## Protein jagunal homolog 1 (Jagn1), Mus musculus

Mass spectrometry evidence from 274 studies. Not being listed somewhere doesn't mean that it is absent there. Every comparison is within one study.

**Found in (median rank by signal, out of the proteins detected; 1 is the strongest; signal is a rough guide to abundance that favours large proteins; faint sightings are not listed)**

* pancreas	#870 of 7400 (2 studies, 720 to 1000)
* Hepa 1-6 cells	#840 of 6100 (2 studies, 120 to 1600)
* Paneth cells (Mus musculus with Salmonella enterica)	#890 of 4600 (1 study)
* Paneth cells	#910 of 4600 (1 study)
* subcutaneous adipose tissue	#1300 of 8700 (1 study)
* visceral adipose tissue	#1400 of 8700 (1 study)
* liver-recruited macrophages	#1000 of 4600 (1 study)
* Neuro-2a cells	#1200 of 6900 (3 studies, 880 to 1300)
* gonadal white adipocytes	#1400 of 7600 (1 study)
* quadriceps muscle	#1200 of 4700 (2 studies, 900 to 1400)
* lung fibroblasts	#1600 of 7100 (1 study)
* hepatoma cells	#1800 of 8600 (1 study)
* spinal cord macrophages	#1800 of 8400 (1 study)
* primary neurons	#1900 of 9200 (1 study)
* gonadal adipose tissue	#1700 of 6400 (1 study)
* cortex	#1900 of 6700 (1 study)
* Th2 cells	#2000 of 7200 (1 study)
* pancreatic islets	#2000 of 7200 (4 studies, 1700 to 2500)
* sperm	#1200 of 2700 (1 study)
* large intestine	#2000 of 7300 (1 study)
* marginal zone B cells	#1700 of 4900 (1 study)
* splenic marginal zone B cells	#1700 of 4900 (1 study)
* calvarial osteoblasts	#1700 of 4800 (1 study)
* cultured microglia	#2100 of 7000 (1 study)
* skeletal muscle fibers	#1100 of 1800 (1 study)
* MIN6 cells	#1900 of 5600 (2 studies, 1800 to 2000)
* pancreatic cancer organoids	#1800 of 5100 (1 study)
* tibialis anterior muscle	#1300 of 2500 (2 studies, 970 to 1600)
* neural stem cells	#2100 of 6200 (2 studies, 1600 to 2700)
* GT1-7 cells	#1700 of 3700 (1 study)
* skeletal muscle	#1700 of 3800 (7 studies, 1000 to 3500)
* pancreatic cancer cells	#2400 of 7100 (1 study)
* gastrocnemius muscle	#1700 of 3800 (4 studies, 1300 to 2200)
* cultured hippocampal neurons	#1900 of 4400 (1 study)
* adipose tissue	#2400 of 6500 (1 study)
* retina	#2300 of 5800 (7 studies, 680 to 3800)
* bone marrow inflammatory monocytes	#2400 of 6700 (1 study)
* intestinal epithelial cells	#2600 of 7300 (1 study)
* brown adipose tissue	#2300 of 6000 (4 studies, 1800 to 2900)
* colon	#2800 of 8200 (4 studies, 1900 to 4500)
* intestinal organoids	#2200 of 5300 (2 studies, 2100 to 2400)
* stomach	#2700 of 7700 (3 studies, 1400 to 3700)
* spleen	#2900 of 8200 (6 studies, 2200 to 4900)
* superior mesenteric artery	#1600 of 2400 (1 study)
* testis	#2500 of 5900 (5 studies, 2100 to 5200)
* cardiac outflow tract	#2600 of 6200 (1 study)
* subcutaneous white adipose tissue	#2700 of 7100 (2 studies, 1900 to 3600)
* astrocytes	#2700 of 6800 (2 studies, 2200 to 3200)
* peritoneal macrophages	#2700 of 6800 (1 study)
* dorsal root ganglion	#2900 of 7900 (3 studies, 2700 to 2900)
* colon epithelial cells	#2100 of 3900 (2 studies, 1400 to 2700)
* thoracic aorta	#3000 of 7900 (1 study)
* intestine	#3000 of 8000 (1 study)
* hepatocytes	#2800 of 6600 (3 studies, 1300 to 3500)
* cardiomyocytes	#2600 of 5800 (2 studies, 1900 to 3300)
* BV-2 cells	#2900 of 7100 (2 studies, 1900 to 3800)
* ovary	#3000 of 7900 (1 study)
* tenocytes	#2700 of 6200 (1 study)
* circle of Willis	#2200 of 4000 (1 study)
* epididymal white adipose tissue	#2800 of 6200 (3 studies, 2700 to 3200)
* CD4+ T cells	#3100 of 7200 (4 studies, 1500 to 4000)
* IMG microglial cells	#3200 of 7700 (2 studies, 2300 to 4100)
* small intestine epithelium	#2500 of 4900 (1 study)
* kidney	#3100 of 7400 (7 studies, 2800 to 6600)
* hippocampal CA pyramidal cell layer	#2300 of 3800 (1 study)
* brain endothelial cells	#2700 of 5500 (3 studies, 2300 to 2900)
* microglia	#3000 of 6700 (6 studies, 1900 to 3200)
* soleus muscle	#2600 of 4900 (4 studies, 2400 to 3300)
* embryonic fibroblasts	#3100 of 6800 (13 studies, middle half 2700 to 3800)
* muscle stem cells	#2900 of 5900 (2 studies, 2200 to 3600)
* osteoclasts	#2200 of 3400 (1 study)
* liver	#2800 of 5500 (42 studies, middle half 2300 to 3400)
* cerebral cortex	#3200 of 7100 (2 studies, 3000 to 3500)
* skin fibroblasts	#2900 of 5400 (1 study)
* paw skin	#3200 of 6900 (2 studies, 2600 to 3800)
* dentate gyrus granule cell layer	#2400 of 3700 (1 study)
* round spermatids	#3100 of 6100 (2 studies, 1800 to 4300)
* hippocampal neurons	#3400 of 7300 (2 studies, 2600 to 4200)
* heart	#3000 of 5700 (6 studies, 2300 to 4200)
* submandibular gland	#2500 of 3900 (1 study)
* gastric epithelial cells	#2600 of 4400 (1 study)
* cortical GFP-negative cells	#2700 of 4700 (1 study)
* lung	#3600 of 7900 (5 studies, 1400 to 5100)
* hippocampus	#3300 of 6500 (13 studies, middle half 2400 to 4100)
* hypothalamus	#3400 of 6700 (4 studies, 2400 to 4000)
* embryonic stem cells	#3300 of 6400 (11 studies, middle half 2600 to 4300)
* spinal cord neural stem cells	#3000 of 5400 (1 study)
* left ventricle	#2900 of 5100 (2 studies)
* LM3 cells	#3200 of 5800 (1 study)
* bone marrow-derived macrophages	#3300 of 6300 (4 studies, 2700 to 3500)
* CD8+ T cells	#3500 of 6800 (8 studies, middle half 2800 to 3700)
* splenic red pulp macrophages	#3400 of 6400 (1 study)
* corpus callosum	#2800 of 4500 (1 study)
* C2C12 cells	#3600 of 7200 (1 study)
* cortical neurons	#3300 of 6000 (3 studies, 2200 to 5100)
* primary myoblasts	#3100 of 5000 (2 studies, 2300 to 3900)
* proximal colon	#3300 of 5900 (1 study)
* brain	#3600 of 6800 (12 studies, middle half 2900 to 3900)
* T cells	#3800 of 7400 (1 study)
* J774A.1 cells	#3400 of 5900 (1 study)
* activated splenocytes	#3200 of 5000 (1 study)
* gastruloids	#3000 of 4400 (1 study)
* LLC cells	#3400 of 5500 (1 study)
* bEnd.3 cells	#3300 of 5300 (2 studies, 2900 to 3700)
* sciatic nerve	#3900 of 7000 (3 studies, 2900 to 4100)
* cerebellum	#3700 of 6600 (3 studies, 2500 to 4100)
* cancer-associated fibroblasts	#3400 of 5500 (1 study)
* ileum	#3600 of 6100 (1 study)
* right ventricle	#3300 of 4900 (1 study)
* AML cells	#3500 of 5600 (1 study)
* distal colon	#3600 of 6000 (1 study)
* B cells	#3600 of 6000 (1 study)
* BMA3.1A7 cells	#3500 of 5500 (1 study)
* pericytes	#3400 of 5000 (1 study)
* Ba/F3 cells	#3600 of 5700 (1 study)
* posterior presomitic mesoderm	#4100 of 7400 (1 study)
* glomeruli	#4800 of 9700 (1 study)
* hippocampal graft (Homo sapiens with Mus musculus)	#4200 of 7600 (1 study)
* B16-F10 cells	#4200 of 7400 (1 study)
* MutuDC cells	#3900 of 6400 (1 study)
* spleen B cells	#3800 of 5900 (2 studies, 3100 to 4500)
* jejunum	#4400 of 7600 (2 studies, 3600 to 5100)
* bone marrow	#4400 of 7600 (2 studies, 3600 to 5200)
* striatum	#4100 of 6500 (3 studies, 3400 to 5900)
* diaphragm	#4000 of 6100 (1 study)
* activated B cells	#4600 of 7800 (2 studies, 4400 to 4800)
* lung tumor	#3900 of 5500 (1 study)
* small cell lung cancer cells	#4000 of 5700 (1 study)
* NIH-3T3 cells	#4400 of 6800 (3 studies, 2800 to 4700)
* cytotoxic T cells	#4200 of 6000 (3 studies, 3700 to 4700)
* fibroblasts	#4800 of 7900 (1 study)
* mammary xenograft tumor (Homo sapiens with Mus musculus)	#4900 of 8100 (1 study)
* anterior presomitic mesoderm	#4800 of 7500 (1 study)
* liver sinusoidal endothelial cells	#4500 of 6500 (1 study)
* pluripotent stem cells	#4800 of 7000 (1 study)
* forebrain	#5200 of 7600 (1 study)
* somites	#5200 of 7500 (1 study)
* blood progenitor cells	#5500 of 8300 (1 study)

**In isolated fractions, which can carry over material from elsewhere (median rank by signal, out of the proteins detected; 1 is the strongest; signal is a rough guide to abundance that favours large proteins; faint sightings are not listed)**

* B16-F10 cells, protein aggregates	#400 of 1400 (1 study)
* bone marrow, membranes	#1700 of 8500 (1 study)
* small intestinal epithelial cells, membranes	#1800 of 6400 (1 study)
* gonadal white adipocytes, culture medium	#2100 of 6900 (1 study)

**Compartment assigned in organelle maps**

* endoplasmic reticulum	cortical neurons, kidney
* endoplasmic reticulum and golgi apparatus	E14TG2a cells

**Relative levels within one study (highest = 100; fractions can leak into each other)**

* stomach 100, gonadal adipose tissue 78, skeletal muscle 69, subcutaneous white adipose tissue 65, down to bone marrow 26
* dorsal root ganglion 100, dorsal spinal cord 71, paw skin 63, sciatic nerve 31
* fractions of neural stem cells: nucleus 100, whole 81, cytosol 19
* fractions of 4T1 cells: 2800 g pellet 100, motile vesicles 91, blebbisomes 81, large extracellular vesicles 32, down to small extracellular vesicles 3

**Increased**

* B cells purified from lymph nodes of adult C57BL/6 mice; anti-CD40 (40 h) vs naive: 1.6-fold (n=3)
* B cells purified from lymph nodes of adult C57BL/6 mice; anti-CD40 + IL-4 (40 h) vs naive: 1.9-fold (n=3)
* B cells purified from lymph nodes of adult C57BL/6 mice; anti-IgM + anti-CD40 + IL-4 (40 h) vs naive: 1.7-fold (n=3)
* B cells purified from lymph nodes of adult C57BL/6 mice; anti-IgM + IL-4 (40 h) vs naive: 1.9-fold (n=3)
* primary CD4+ T cells from mice transduced with an empty vector; CD3/CD28 activation for 24 h vs non-stimulated, empty vector: 1.8-fold (n=4)
* primary CD4+ T cells from mice transduced with an empty vector; CD3/CD28 activation for 48 h vs non-stimulated, empty vector: 1.9-fold (n=4)
* mouse embryonic fibroblasts and early iPSC colonies during reprogramming with Yamanaka factors; CYLD-deficient vs wild-type, day 3 of reprogramming: 1.7-fold (n=3)
* mouse embryonic fibroblasts and early iPSC colonies during reprogramming with Yamanaka factors; CYLD-deficient vs wild-type, day 4 of reprogramming: 1.6-fold (n=3)
* leukemia stem cell-enriched GFP+Kit+ bone marrow cells from mice transplanted with LSK cells transduced with an oncogene; AML1-ETO-driven vs MLL-AF9-driven leukemia: 1.6-fold (n=4)
* liver of male C57BL/6 mice; NPLC0393 vs no NPLC0393, both with CCl4: 2-fold (n=3)
* cytoplasmic fraction of livers from 3-month-old C57BL/6 mice; hepatocyte-specific Atg7 knockout vs control: 2-fold
* cytoplasmic fraction of livers from 3-month-old C57BL/6 mice; hepatocyte Atg7 knockout with p62 S351A vs control: 2.1-fold
* cultured primary mouse mast cells; IgE, IL-4 and IL-33 vs untreated: 1.8-fold (n=4)
* sorted male germ cells from mouse testis; zygotene vs leptotene spermatocytes: 2.7-fold (n=3)

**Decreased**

* C2C12 mouse myoblast cells; Zbed6 knockout vs wild type: 1.5-fold
* epiblast-like cells differentiated for 48 h from mouse J1 embryonic stem cells vs naive mouse J1 embryonic stem cells cultured in 2i/LIF; epiblast-like cells (48 h differentiation) vs naive embryonic stem cells, both wild type: 1.5-fold (n=3)
* medium conditioned for 24 h by gonadal white adipose tissue adipocytes from high-fat-diet-fed mice; medium from Atg7 knockout adipocytes vs medium from wild type adipocytes, both on high-fat diet: 1.6-fold (n=4)
* liver of male C57BL/6 mice; CCl4 vs olive oil control: 1.4-fold (n=3)

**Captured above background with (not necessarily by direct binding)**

* biotinylated proteins captured from hippocampal CA1 pyramidal neurons of mice; PSD95 intrabody-TurboID vs control TurboID, AppNL-G-F mice, 1 month: 2.5-fold (n=4)
* biotinylated proteins captured from hippocampal CA1 pyramidal neurons of mice; PSD95 intrabody-TurboID vs control TurboID, wild-type mice, 6 months: 3.2-fold (n=4)
* biotinylated proteins captured from hippocampal CA1 of mice; PSD95-TurboID in stratum oriens vs control TurboID: 2.3-fold (n=4)
* biotinylated proteins captured from hippocampal CA1 pyramidal neurons of mice; PSD95 intrabody-TurboID vs control TurboID: 2.9-fold (n=4)

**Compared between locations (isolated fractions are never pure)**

* extracellular vesicles from mouse 4T1 breast cancer cells; MoVes vs small EVs: 27-fold higher (n=3)
* extracellular vesicles from mouse 4T1 breast cancer cells; MoVes vs large EVs: 2.4-fold higher (n=3)
* Mus musculus; brain capillary fraction vs whole brain lysate: 1.9-fold higher (n=4)
* Mus musculus; isolated brain endothelial cells vs full brain tissue: 1.8-fold higher (n=4)
* Mus musculus; cTECs vs mTECs: 1.3-fold lower (n=3)
* Mus musculus nuclear extract; kidney vs liver, ZT7: 2.5-fold lower (n=3)
* Mus musculus; Lgr5-high cells vs Lgr5-low cells: 1.8-fold higher (n=12)
* Mus musculus nuclear extract; lung vs liver, ZT7: 1.8-fold lower (n=3)
* mouse neural stem cells; nucleus vs cytosol: 4.7-fold higher (n=4)

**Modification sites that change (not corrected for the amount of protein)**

* S15 phosphorylation (Q5XKN4): ULK1/ULK2 double knockout mouse embryonic fibroblasts; HBSS starvation (1 h) vs fed DMEM, in ULK1-re-expressing cells: 1.6-fold higher (n=5)
* S15 phosphorylation (Q5XKN4): ULK1/ULK2 double knockout mouse embryonic fibroblasts; human ULK1 re-expression vs vector control, both starved in HBSS: 12-fold higher (n=5)